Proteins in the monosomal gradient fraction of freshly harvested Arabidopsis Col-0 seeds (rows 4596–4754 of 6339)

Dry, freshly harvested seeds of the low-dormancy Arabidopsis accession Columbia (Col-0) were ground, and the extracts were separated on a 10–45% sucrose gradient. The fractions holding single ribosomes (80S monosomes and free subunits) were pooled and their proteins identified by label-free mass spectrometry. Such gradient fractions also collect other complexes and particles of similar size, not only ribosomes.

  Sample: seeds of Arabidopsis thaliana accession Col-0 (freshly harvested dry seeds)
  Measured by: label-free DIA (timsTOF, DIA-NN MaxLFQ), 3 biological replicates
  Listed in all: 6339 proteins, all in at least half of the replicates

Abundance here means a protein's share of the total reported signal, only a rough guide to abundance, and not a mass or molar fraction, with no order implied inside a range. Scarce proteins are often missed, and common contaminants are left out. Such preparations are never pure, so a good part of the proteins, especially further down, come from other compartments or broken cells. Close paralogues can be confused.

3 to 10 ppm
gene name,accession,protein,annotated in
ABCC2,Q42093,ABC transporter C family member 2,vacuole
ACA10,Q9SZR1,"Calcium-transporting ATPase 10, plasma membrane-type",membrane
ADS2,Q9SID2,Delta-9 acyl-lipid desaturase 2,endoplasmic reticulum
AP3BA,Q9M2T1,AP3-complex subunit beta-A,cytoplasm and Golgi
At1g04200,Q8RWV1,Dymeclin,
At1g09150,Q8L7N2,Pseudouridine synthase and archaeosine transglycosylase (PUA) domain-containing protein,
At1g19450/At1g75220,Q93YP9,Sugar transporter ERD6-like 4,membrane
At1g28150,Q9FZ89,"UPF0426 protein At1g28150, chloroplastic",plastid and chloroplast
At1g30440,Q9S9Q9,BTB/POZ domain-containing protein At1g30440,
At1g51560,Q9C8K8,Pyridoxamine 5'-phosphate oxidase family protein,
AT1G67850.1,Q94F37,AT1G67850 protein,
At1g71780,F4IA30,WD repeat protein,
At1g74320,Q8L518,Probable choline kinase 2,
At2g03780,Q8GZ75,At2g03780,
At2g18245,Q8S8G6,Alpha/beta-Hydrolases superfamily protein,
At2g25730,F4ISN0,Zinc finger FYVE domain protein,
At2g31350,Q9SID3,"Hydroxyacylglutathione hydrolase 2, mitochondrial",mitochondrion
At2g34357,F4IHU8,ARM repeat superfamily protein,
At2g42975,Q8RXT7,Myosin-G heavy chain-like protein,
At2g44870,O22164,Expressed protein,
At2g45640,O64644,Histone deacetylase complex subunit SAP18,
At3g04190,Q9M8X5,Germin-like protein subfamily 1 member 5,secreted and extracellular space
At3g05940,Q9SFF8,At3g05940,
At3g16850,Q94C86,Pectin lyase-like superfamily protein,
At3g27610,Q84Q59,At3g27610,
At3g45620,F4J6P6,Transducin/WD40 repeat-like superfamily protein,
At3g46100,O82413,"Histidine--tRNA ligase, chloroplastic/mitochondrial",plastid and chloroplast
At3g51250,Q9SD22,Senescence/dehydration-associated protein At3g51250,
At4g18230,Q84R09,UDP-N-acetylglucosamine transferase subunit ALG14,
At4g24160,O22975,1-acylglycerol-3-phosphate O-acyltransferase,cytoplasm
At5g03610,Q9LZS7,GDSL esterase/lipase At5g03610,secreted
At5g03900,Q8GW20,"Uncharacterized protein At5g03900, chloroplastic",plastid and chloroplast
At5g11580,Q93Z10,AT5g11580/F15N18_170,
At5g19110,A0A1P8BDM1,Eukaryotic aspartyl protease family protein,
At5g22080,Q9C580,Chaperone DnaJ-domain superfamily protein,
At5g27990,Q8L9R4,At5g27990,
At5g35170,Q8VYL1,"Adenylate kinase 5, chloroplastic",plastid and chloroplast
At5g38890,A2RVT9,At5g38890,
At5g53970,Q9FN30,Probable aminotransferase TAT2,
At5g64500,Q9FLG8,Probable sphingolipid transporter spinster homolog 2,late endosome membrane and lysosome
ATO,Q9FG01,Splicing factor SF3a60 homolog,nucleus
ATR2,Q9SUM3,NADPH--cytochrome P450 reductase 2,endoplasmic reticulum
BCAT6,Q9LPM9,Branched-chain-amino-acid aminotransferase 6,cytoplasm
BT1,Q9SUV1,"Adenine nucleotide transporter BT1, chloroplastic/mitochondrial",plastid and chloroplast
BUP,Q940Y7,AT5g04480/T32M21_80,
CAX3,Q93Z81,Vacuolar cation/proton exchanger 3,vacuole
CBBY,Q94K71,CBBY-like protein,plastid and chloroplast
CFM4,Q9SVI9,At4g39040,
CGS1,P55217,"Cystathionine gamma-synthase 1, chloroplastic",plastid and chloroplast
CKL2,Q9CAI5,Casein kinase 1-like protein 2,cytoplasm and nucleus
COIL,Q8RWK8,Coilin,nucleus and cajal body
CP33,Q39061,"RNA-binding protein CP33, chloroplastic",plastid and chloroplast
CSLC6,Q9SRT3,Probable xyloglucan glycosyltransferase 6,Golgi
CTN,F4I2J8,Splicing factor Cactin,nucleus
CUV,F4K2E9,Pre-mRNA-splicing factor ATP-dependent RNA helicase DEAH7,nucleus
CYC1-1,Q9LK29,"Cytochrome c1 1, heme protein, mitochondrial",mitochondrion
DBR1,Q94K01,Lariat debranching enzyme,nucleus
DTX37,O80695,Protein DETOXIFICATION 37,membrane
EBS,F4JL28,Chromatin remodeling protein EBS,nucleus
EDR2,F4JSE7,Protein ENHANCED DISEASE RESISTANCE 2,endoplasmic reticulum and cell membrane
EIF4E1,O23252,Eukaryotic translation initiation factor 4E-1,nucleus and cytoplasm
EMB514,Q8L557,Protein EMBRYO DEFECTIVE 514,nucleus
EMS1,Q9LYN8,Leucine-rich repeat receptor protein kinase EMS1,cell membrane
EPSIN1,Q8VY07,Clathrin interactor EPSIN 1,Golgi and prevacuolar compartment
EXO70F1,F4K8Y6,Exocyst subunit Exo70 family protein,
F15N18_190,Q9LYD2,At5g11600,
F24M12.140,Q9SD36,Altered inheritance of mitochondria protein,
F6I1.17,Q9FZ43,7-dehydrocholesterol reductase-like protein,
FGT1,F4IF36,Protein FORGETTER 1,nucleus
FIS1A,Q9M1J1,Mitochondrial fission 1 protein A,mitochondrion and peroxisome
FKBP20-2,Q0WRJ7,"Peptidyl-prolyl cis-trans isomerase FKBP20-2, chloroplastic",plastid and chloroplast
FKGP,Q9LNJ9,Bifunctional fucokinase/GDP-fucose pyrophosphorylase,
FTSH3,Q84WU8,"ATP-dependent zinc metalloprotease FTSH 3, mitochondrial",mitochondrion
GALS3,O65431,"Galactan beta-1,4-galactosyltransferase GALS3",Golgi
GPI8,Q8GYI6,Peptidase C13 family,
GPX8,Q8LBU2,Probable glutathione peroxidase 8,
GWD1,Q9SAC6,"Alpha-glucan water dikinase 1, chloroplastic",plastid and chloroplast
HIRA,Q9LXN4,Protein HIRA,nucleus and nucleolus
HOZ,Q8LDU1,"Non-canonical heme oxygenase HOZ, chloroplastic",plastid and chloroplast
IRX14,Q8L707,"Beta-1,4-xylosyltransferase IRX14",Golgi
IYO,Q8GYU3,Transcriptional elongation regulator MINIYO,cytoplasm and nucleus
KLCR3,F4HSX9,Protein KINESIN LIGHT CHAIN-RELATED 3,
LHCA4,P27521,"Chlorophyll a-b binding protein 4, chloroplastic",plastid and chloroplast
LHCB4.1,Q07473,"Chlorophyll a-b binding protein CP29.1, chloroplastic",plastid and chloroplast
LHT1,Q9FKS8,Lysine histidine transporter 1,cell membrane
LIG1,Q42572,DNA ligase 1,mitochondrion and nucleus
MAA3,B6SFA4,Probable helicase MAGATAMA 3,nucleus
MAN2,Q7Y223,"Mannan endo-1,4-beta-mannosidase 2",secreted
MBA10.15,Q9LUF8,Major facilitator superfamily protein,
MO2,O81816,Monooxygenase 2,
MSD23.3,F4KIV8,Phosphatidylinositol-glycan biosynthesis class X-like protein,
MTERF12,F4JK28,Mitochondrial transcription termination factor family protein,
MXC17.8,Q93W02,AT5g24690/MXC17_8,
NF-YB11,Q9ZQH2,DNA polymerase II subunit B4,nucleus
NRPB5A,O81098,DNA-directed RNA polymerases II and IV subunit 5A,nucleus
NRPD4,Q6DBA5,DNA-directed RNA polymerases IV and V subunit 4,nucleus
OS9,Q8GWH3,Protein OS-9 homolog,endoplasmic reticulum
OTU4,Q8LBZ4,OVARIAN TUMOR DOMAIN-containing deubiquitinating enzyme 4,cytoplasm
OVA2,Q8RXK8,"Isoleucine--tRNA ligase, chloroplastic/mitochondrial",plastid and chloroplast
PAE9,B9DFR3,Pectin acetylesterase 9,secreted and cell wall
PAP27,Q5MAU8,Probable inactive purple acid phosphatase 27,secreted
PDAT1,Q9FNA9,Phospholipid:diacylglycerol acyltransferase 1,membrane
PDF1B,Q9FUZ2,"Peptide deformylase 1B, chloroplastic/mitochondrial",plastid and chloroplast
PDS5D,A8MRD9,Sister chromatid cohesion protein PDS5 homolog D,nucleus
PERK8,Q9FFW5,Proline-rich receptor-like protein kinase PERK8,cell membrane
PGR,Q0WP96,Protein PGR,cell membrane
PHB3,O04331,"Prohibitin-3, mitochondrial",cell membrane and mitochondrion
PLM,Q9XIG2,Protein PHLOEM UNLOADING MODULATOR,membrane
POT3,Q9FE38,Potassium transporter 3,cell membrane
PPC6-1,Q9M8R7,Probable protein phosphatase 2C 33,
PPK1,Q9LID3,non-specific serine/threonine protein kinase,
psaA,P56766,Photosystem I P700 chlorophyll a apoprotein A1,plastid and chloroplast
psbE,P56779,Cytochrome b559 subunit alpha,plastid and chloroplast
RABA1F,Q9FJH0,Ras-related protein RABA1f,cell membrane
RBP47B',Q8VXZ9,Polyadenylate-binding protein RBP47B',nucleus and cytoplasmic granule
REM19,Q9XIB5,B3 domain-containing protein REM19,nucleus
RH35,Q9LU46,DEAD-box ATP-dependent RNA helicase 35,
RH40,Q9SQV1,DEAD-box ATP-dependent RNA helicase 40,nucleus
RH6,Q94BV4,DEAD-box ATP-dependent RNA helicase 6,cytoplasm and p-body
RNS1,P42813,Ribonuclease 1,
RRC1,Q9C5J3,Protein RRC1,nucleus
RRP44A,Q9SHL7,Exosome complex exonuclease RRP44 homolog A,nucleus
SAE2,Q9SJT1,SUMO-activating enzyme subunit 2,nucleus
SAFE1,Q8VZB5,Rubisco methyltransferase family protein,
SBE2.2,Q9LZS3,"1,4-alpha-glucan-branching enzyme 2-2, chloroplastic/amyloplastic",plastid and chloroplast
SC35,Q9FMG4,Serine/arginine-rich splicing factor SC35,nucleus
SCPL34,Q0WPR4,Serine carboxypeptidase-like 34,secreted
SDR3a,O80713,Short-chain dehydrogenase reductase 3a,
SEH1,Q93VR9,Protein SEH1,nucleus and cytoplasm
SKIP22,Q9ZUB8,F-box protein SKIP22,nucleus
SNL2,Q9LFQ3,Paired amphipathic helix protein Sin3-like 2,nucleus
SQD2,Q8S4F6,Sulfoquinovosyl transferase SQD2,plastid and chloroplast
SS4,Q0WVX5,"Probable starch synthase 4, chloroplastic/amyloplastic",plastid and chloroplast
SSRP1,Q05153,FACT complex subunit SSRP1,nucleus and chromosome
STR11,Q0WWT7,"Rhodanese-like domain-containing protein 11, chloroplastic",plastid and chloroplast
SYP52,Q94KK7,Syntaxin-52,Golgi and prevacuolar compartment membrane
SYP81,P59277,Syntaxin-81,membrane
TBP1,P28147,TATA-box-binding protein 1,nucleus
THA2,Q9FPH3,Probable low-specificity L-threonine aldolase 2,
TIC,Q94KE2,Protein TIME FOR COFFEE,nucleus
TIG,Q8S9L5,"Trigger factor-like protein TIG, Chloroplastic",plastid and chloroplast
TIM44-2,Q5XF06,Mitochondrial import inner membrane translocase subunit TIM44-2,mitochondrion
TIP41L,Q8VXY4,TIP41-like protein,
TOC132,Q9SLF3,"Translocase of chloroplast 132, chloroplastic",plastid and chloroplast
TOM1,Q9FEG2,Tobamovirus multiplication protein 1,vacuole
TOP1A/TOP1B,P30181,DNA topoisomerase 1 alpha,nucleus
TPR10,F4J4V1,Ankyrin repeat family protein,
TPR5,Q5XF05,At1g56440,
TRB1,Q8VWK4,Telomere repeat-binding factor 1,nucleus and nucleolus
TUBB8,P29516,Tubulin beta-8 chain,cytoplasm and cytoskeleton
TYRAAT2,Q9LMR3,"Arogenate dehydrogenase 2, chloroplastic",plastid and chloroplast
U2AF65B,Q8L716,Splicing factor U2af large subunit B,nucleus
UDP-GALT1/GONST5,Q9C521,UDP-galactose transporter 1,membrane
UGT76E12,Q94AB5,Flavonol 3-O-glucosyltransferase UGT76E12,
UGT91C1,Q9LTA3,UDP-glycosyltransferase 91C1,
VIP6,B5X0I6,Protein CTR9 homolog,nucleus
WDR5A,Q9M2Z2,COMPASS-like H3K4 histone methylase component WDR5A,nucleus
XGD1,Q94AA9,"Xylogalacturonan beta-1,3-xylosyltransferase",Golgi
ZDP,Q84JE8,Polynucleotide 3'-phosphatase ZDP,nucleus and nucleoplasm